# Beta-globin (HBB1) in Salmo salar

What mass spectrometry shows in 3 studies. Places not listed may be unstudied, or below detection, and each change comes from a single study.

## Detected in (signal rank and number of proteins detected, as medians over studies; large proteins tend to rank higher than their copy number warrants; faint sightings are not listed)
medulla oblongata [rank 52 of 9100 (1 study)]
foodcrust [rank 95 of 190 (1 study)]
skin mucus [rank 290 of 860 (1 study)]